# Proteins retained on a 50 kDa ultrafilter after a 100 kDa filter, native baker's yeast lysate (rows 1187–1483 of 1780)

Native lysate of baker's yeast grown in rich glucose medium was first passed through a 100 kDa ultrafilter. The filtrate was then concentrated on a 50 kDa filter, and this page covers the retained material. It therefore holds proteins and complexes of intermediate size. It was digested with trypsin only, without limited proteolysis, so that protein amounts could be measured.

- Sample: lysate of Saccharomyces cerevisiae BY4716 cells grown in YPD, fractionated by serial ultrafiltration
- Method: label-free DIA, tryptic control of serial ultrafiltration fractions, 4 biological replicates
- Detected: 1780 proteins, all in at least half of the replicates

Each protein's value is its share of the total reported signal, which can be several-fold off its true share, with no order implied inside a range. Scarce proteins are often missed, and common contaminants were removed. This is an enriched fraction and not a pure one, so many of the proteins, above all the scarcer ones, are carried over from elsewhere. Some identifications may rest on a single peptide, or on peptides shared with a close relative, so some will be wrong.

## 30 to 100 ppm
gene_name,name
APD1,Actin patches distal protein 1
BDP1,Transcription factor TFIIIB component B''
BEM3,GTPase-activating protein BEM3
CCR4,CCR4-Not complex 3'-5'-exoribonuclease subunit Ccr4
RPL20A/RPL20B,Large ribosomal subunit protein eL20A
STH1,Nuclear protein STH1/NPS1
YPS1,Aspartic proteinase 3

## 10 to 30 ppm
gene_name,protein
AAH1,Adenine deaminase
ABF1,ARS-binding factor 1
ADE4,Amidophosphoribosyltransferase
AIM41,"Altered inheritance of mitochondria protein 41, mitochondrial"
AIM9,"Altered inheritance of mitochondria protein 9, mitochondrial"
ALB1,Ribosome biogenesis protein ALB1
ALE1,Lysophospholipid acyltransferase
APE1,Vacuolar aminopeptidase 1
APL6,AP-3 complex subunit beta
APT1,Adenine phosphoribosyltransferase 1
ARG1,Argininosuccinate synthase
ARP2,Actin-related protein 2
ASK1,DASH complex subunit ASK1
ASK10,Activator of SKN7 protein 10
ATG13,Autophagy-related protein 13
ATG26,Sterol 3-beta-glucosyltransferase
ATP14,"ATP synthase subunit H, mitochondrial"
AVT1,Vacuolar amino acid transporter 1
BET1,Protein transport protein BET1
BNI1,Protein BNI1
BNI4,Protein BNI4
BOS1,Protein transport protein BOS1
BUD22,Bud site selection protein 22
BUD4,Bud site selection protein 4
BUD6,Bud site selection protein 6
CAB3,Coenzyme A biosynthesis protein 3
CAB4,Phosphopantetheine adenylyltransferase
CAP1,F-actin-capping protein subunit alpha
CBF5,H/ACA ribonucleoprotein complex subunit CBF5
CCT5,T-complex protein 1 subunit epsilon
CCT8,T-complex protein 1 subunit theta
CDC11,Cell division control protein 11
CDC12,Cell division control protein 12
CDC25,Cell division control protein 25
CDC28,Cyclin-dependent kinase 1
CDC55,Protein phosphatase PP2A regulatory subunit B
CIC1,Proteasome-interacting protein CIC1
CLU1,Clustered mitochondria protein 1
CMK1,Calcium/calmodulin-dependent protein kinase I
CMS1,Protein CMS1
COA4,Cytochrome oxidase assembly factor 4
COA6,Cytochrome c oxidase assembly factor 6
COX14,Cytochrome c oxidase assembly protein COX14
COX4,"Cytochrome c oxidase subunit 4, mitochondrial"
CRZ1,Transcriptional regulator CRZ1
CTR1,Copper transport protein CTR1
CTS1,Endochitinase
CUE1,Coupling of ubiquitin conjugation to ER degradation protein 1
CWC24,Pre-mRNA-splicing factor CWC24
CYC1,Cytochrome c isoform 1
DAD4,DASH complex subunit DAD4
DAM1,DASH complex subunit DAM1
DFR1,Dihydrofolate reductase
DHH1,ATP-dependent RNA helicase DHH1
DJP1,DnaJ-like protein 1
DPB4,DNA polymerase epsilon subunit D
DSD1,D-serine dehydratase
DUS3,tRNA-dihydrouridine(47) synthase [NAD(P)(+)]
EAF6,Chromatin modification-related protein EAF6
ECM16,Probable ATP-dependent RNA helicase DHR1
ECM19,Protein ECM19
ECM21,Protein ECM21
ELP4,Elongator complex protein 4
EMI2,Putative glucokinase-2
ERV1,Mitochondrial FAD-linked sulfhydryl oxidase ERV1
EXP1,ER export of PMA1 protein 1
FCF2,rRNA-processing protein FCF2
FCP1,RNA polymerase II subunit A C-terminal domain phosphatase
FES1,Hsp70 nucleotide exchange factor FES1
FKH1,Fork head protein homolog 1
FLC1,Flavin carrier protein 1
FLC3,Putative flavin carrier protein 3
FRS1,Phenylalanine--tRNA ligase beta subunit
GAL11,Mediator of RNA polymerase II transcription subunit 15
GBP2,Serine/arginine (SR)-type shuttling mRNA binding protein GBP2
GCD2,Translation initiation factor eIF2B subunit delta
GCG1,Glutathione-specific gamma-glutamylcyclotransferase
GCN1,eIF-2-alpha kinase activator GCN1
GCY1,Glycerol 2-dehydrogenase (NADP(+))
GFA1,Glutamine--fructose-6-phosphate aminotransferase [isomerizing]
GFD1,mRNA transport factor GFD1
GIP4,GLC7-interacting protein 4
GOS1,Golgi SNAP receptor complex member 1
GPH1,Glycogen phosphorylase
GPM2,Phosphoglycerate mutase 2
GPM3,Phosphoglycerate mutase 3
GRX8,Glutaredoxin-8
GTS1,Protein GTS1
GYL1,Probable GTPase-activating protein GYL1
HEL2,E3 ubiquitin-protein ligase HEL2
HLJ1,Protein HLJ1
HOS3,Histone deacetylase HOS3
HOS4,Protein HOS4
HRK1,Serine/threonine-protein kinase HRK1
HSE1,Class E vacuolar protein-sorting machinery protein HSE1
HSF1,Heat shock transcription factor
HSP78,"Heat shock protein 78, mitochondrial"
HTL1,High temperature lethal protein 1
IGD1,Inhibitor of glycogen debranching 1
ILS1,"Isoleucine--tRNA ligase, cytoplasmic"
INP52,Polyphosphatidylinositol phosphatase INP52
IOC4,ISWI one complex protein 4
ISW1,ISWI chromatin-remodeling complex ATPase ISW1
IWR1,RNA polymerase II nuclear localization protein IWR1
JAC1,"J-type co-chaperone JAC1, mitochondrial"
KIN2,Serine/threonine-protein kinase KIN2
LAM5,Membrane-anchored lipid-binding protein LAM5
LEA1,U2 small nuclear ribonucleoprotein A'
LEC1,PX domain-containing protein LEC1
LRE1,Laminarase-resistance protein LRE1
LRP1,Exosome complex protein LRP1
LYS1,"Saccharopine dehydrogenase [NAD(+), L-lysine-forming]"
MAE1,"NAD-dependent malic enzyme, mitochondrial"
MAK21,Ribosome biogenesis protein MAK21
MAM33,Mitochondrial acidic protein MAM33
MCM1,Pheromone receptor transcription factor
MCM3,DNA replication licensing factor MCM3
MCM4,DNA replication licensing factor MCM4
MDE1,Methylthioribulose-1-phosphate dehydratase
MFB1,Mitochondrial F-box protein MFB1
MFT1,THO complex subunit MFT1
MGM101,Mitochondrial genome maintenance protein MGM101
MHF2,Inner kinetochore subunit MHF2
MLP2,Protein MLP2
MMR1,Mitochondrial MYO2 receptor-related protein 1
MPE1,Protein MPE1
MPP6,M-phase phosphoprotein 6 homolog
MRC1,Mediator of replication checkpoint protein 1
MRPL13,Large ribosomal subunit protein mL50
MSH6,DNA mismatch repair protein MSH6
MSS4,Phosphatidylinositol 4-phosphate 5-kinase MSS4
MTD1,Methylenetetrahydrofolate dehydrogenase [NAD(+)]
NAB3,Nuclear polyadenylated RNA-binding protein 3
NAF1,H/ACA ribonucleoprotein complex non-core subunit NAF1
NBR9,Endonuclease NBR9
NEW1,[NU+] prion formation protein 1
NGR1,Negative growth regulatory protein NGR1
NIP1,Eukaryotic translation initiation factor 3 subunit C
NOG1,Nucleolar GTP-binding protein 1
NOP15,Ribosome biogenesis protein 15
NOP2,25S rRNA (cytosine(2870)-C(5))-methyltransferase
NOP4,Nucleolar protein 4
NOP53,Ribosome biogenesis protein NOP53
NOT5,General negative regulator of transcription subunit 5
NTC20,Pre-mRNA-splicing factor NTC20
NUP116,Nucleoporin NUP116/NSP116
NUP145,Nucleoporin NUP145
NUP53,Nucleoporin NUP53
NVJ2,Nucleus-vacuole junction protein 2
OCA1,Putative tyrosine-protein phosphatase OCA1
OPY2,Protein OPY2
OSH2,Oxysterol-binding protein homolog 2
PAF1,RNA polymerase II-associated protein 1
PAM16,Mitochondrial import inner membrane translocase subunit TIM16
PAM18,Mitochondrial import inner membrane translocase subunit TIM14
PAN3,PAN2-PAN3 deadenylation complex subunit PAN3
PBP2,PAB1-binding protein 2
PBS2,MAP kinase kinase PBS2
PCL6,PHO85 cyclin-6
PEP1,Vacuolar protein sorting/targeting protein VPS10
PEP12,Syntaxin PEP12
PET10,Protein PET10
PEX14,Peroxisomal membrane protein PEX14
PFK1,ATP-dependent 6-phosphofructokinase subunit alpha
PFK26,6-phosphofructo-2-kinase 1
PHO13,4-nitrophenylphosphatase
PMA1,Plasma membrane ATPase 1
POL32,DNA polymerase delta subunit 3
PPZ1,Serine/threonine-protein phosphatase PP-Z1
PRM5,Pheromone-regulated membrane protein 5
PRS5,Ribose-phosphate pyrophosphokinase 5
PSR1,Phosphatase PSR1
PST2,Protoplast secreted protein 2
PUF4,Pumilio homology domain family member 4
PUF6,Pumilio homology domain family member 6
RAD52,DNA repair and recombination protein RAD52
RAD9,DNA repair protein RAD9
RBA50,RNA polymerase II-associated protein RBA50
RCK2,Serine/threonine-protein kinase RCK2
RFM1,Repression factor of MSEs protein 1
RGA1,Rho-type GTPase-activating protein 1
RGC1,Regulator of the glycerol channel 1
RLF2,Chromatin assembly factor 1 subunit A
RLI1,Translation initiation factor RLI1
RNA14,mRNA 3'-end-processing protein RNA14
RPB3,DNA-directed RNA polymerase II subunit RPB3
RPC17,DNA-directed RNA polymerase III subunit RPC9
RPH1,DNA damage-responsive transcriptional repressor RPH1
RPL14A,Large ribosomal subunit protein eL14A
RPL24B,Large ribosomal subunit protein eL24B
RPL27A,Large ribosomal subunit protein eL27A
RPL8B,Large ribosomal subunit protein eL8B
RPN1,26S proteasome regulatory subunit RPN1
RPN8,26S proteasome regulatory subunit RPN8
RPS18A/RPS18B,Small ribosomal subunit protein uS13A
RPS31,Ubiquitin-ribosomal protein eS31 fusion protein
RPS8A/RPS8B,Small ribosomal subunit protein eS8A
RPT3,26S proteasome regulatory subunit 6B homolog
RSP5,E3 ubiquitin-protein ligase RSP5
RTG1,Retrograde regulation protein 1
RUD3,GRIP domain-containing protein RUD3
SAN1,Protein SAN1
SBE22,Protein SBE22
SCD5,Protein SCD5
SCP1,Transgelin
SDH5,"Succinate dehydrogenase assembly factor 2, mitochondrial"
SDS3,Transcriptional regulatory protein SDS3
SEC14,SEC14 cytosolic factor
SEC27,Coatomer subunit beta'
SFB2,SED5-binding protein 2
SGF29,SAGA complex subunit SGF29
SHG1,COMPASS component SHG1
SIN3,Transcriptional regulatory protein SIN3
SIR4,Regulatory protein SIR4
SKN1,Beta-glucan synthesis-associated protein SKN1
SKT5,Chitin synthase regulator SKT5
SKY1,Serine/threonine-protein kinase SKY1
SLA2,Protein SLA2
SLN1,Osmosensing histidine protein kinase SLN1
SLT2,Mitogen-activated protein kinase SLT2/MPK1
SNF2,Transcription regulatory protein SNF2
SNT1,Probable DNA-binding protein SNT1
SNU23,23 kDa U4/U6.U5 small nuclear ribonucleoprotein component
SNU66,66 kDa U4/U6.U5 small nuclear ribonucleoprotein component
SPE2,S-adenosylmethionine decarboxylase proenzyme
SPP2,Pre-mRNA-splicing factor SPP2
SPT2,Protein SPT2
SPT6,Transcription elongation factor SPT6
SPT8,SAGA complex subunit SPT8
SRB4,Mediator of RNA polymerase II transcription subunit 17
SRP21,Signal recognition particle subunit SRP21
SRX1,Sulfiredoxin
SSD1,Protein SSD1
SSE2,Heat shock protein homolog SSE2
SSO1,Protein SSO1
SSU72,RNA polymerase II subunit A C-terminal domain phosphatase SSU72
STB1,Protein STB1
STE12,Protein STE12
STF1,"F(1)-ATPase inhibitor STF1, mitochondrial"
SUA7,Transcription initiation factor IIB
SUB2,ATP-dependent RNA helicase SUB2
SUI2,Eukaryotic translation initiation factor 2 subunit alpha
SYN8,Syntaxin-8
TDA11,Topoisomerase I damage affected protein 11
TDA3,Putative oxidoreductase TDA3
TFA1,Transcription initiation factor IIE subunit alpha
TFB1,General transcription and DNA repair factor IIH subunit TFB1
TFB3,RNA polymerase II transcription factor B subunit 3
TFB5,General transcription and DNA repair factor IIH subunit TFB5
TFG2,Transcription initiation factor IIF subunit beta
TIF34,Eukaryotic translation initiation factor 3 subunit I
TIF6,Eukaryotic translation initiation factor 6
TLG1,t-SNARE affecting a late Golgi compartment protein 1
TOF2,Topoisomerase 1-associated factor 2
TRS33,Trafficking protein particle complex subunit 33
TY1A-JR1/TY1A-LR3/TY1A-ML2/…,Transposon Ty1-JR1 Gag polyprotein
TY1A-OL,Transposon Ty1-OL Gag polyprotein
UBP10,Ubiquitin carboxyl-terminal hydrolase 10
UBX4,UBX domain-containing protein 4
UBX7,UBX domain-containing protein 7
ULS1,ATP-dependent helicase ULS1
UME6,Transcriptional regulatory protein UME6
UTR1,NAD(+) kinase
VAM3,Syntaxin VAM3
VBA4,Vacuolar basic amino acid transporter 4
VHS3,Phosphopantothenoylcysteine decarboxylase subunit VHS3
VIP1,Inositol hexakisphosphate and diphosphoinositol-pentakisphosphate kinase
VMA13,V-type proton ATPase subunit H
VMS1,tRNA endonuclease VMS1
VPS24,Vacuolar protein-sorting-associated protein 24
WHI3,Protein WHI3
WHI4,Protein WHI4
WHI5,G1-specific transcriptional repressor WHI5
YAP3,AP-1-like transcription factor YAP3
YBL028C,UPF0642 protein YBL028C
YEL043W,Uncharacterized protein YEL043W
YGL108C,Uncharacterized protein YGL108C
YGR054W,Eukaryotic translation initiation factor 2A
YGR126W,Uncharacterized protein YGR126W
YHI9,Uncharacterized isomerase YHI9
YHR097C,Uncharacterized protein YHR097C
YJL218W,Putative acetyltransferase YJL218W
YKL069W,Free methionine-R-sulfoxide reductase
YLR126C,Putative glutamine amidotransferase YLR126C
YME1,Mitochondrial inner membrane i-AAA protease supercomplex subunit YME1
YOR020W-A,Uncharacterized protein YOR020W-A
YOR304C-A,Uncharacterized protein YOR304C-A
YPL229W,Uncharacterized protein YPL229W
YPR127W,Putative pyridoxal reductase
ZDS2,Protein ZDS2